# LSH10 (Protein LIGHT-DEPENDENT SHORT HYPOCOTYLS 10) in Arabidopsis thaliana

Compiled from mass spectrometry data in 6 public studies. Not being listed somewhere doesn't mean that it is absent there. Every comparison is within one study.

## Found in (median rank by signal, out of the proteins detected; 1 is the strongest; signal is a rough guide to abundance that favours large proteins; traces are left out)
whole plant  rank 2600 of 7100 (2 studies, 2400 to 2900)
cell suspension culture  rank 2500 of 4800 (1 study)
seedling  rank 4000 of 6200 (2 studies, 3700 to 4200)

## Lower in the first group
leaves of mature rosette of Arabidopsis thaliana | ciaf1-1 mutant vs wild type Col-0 | 2.7x (n=2)
Arabidopsis thaliana cell suspension cultures | light-grown vs dark-grown | 1.8x (n=4)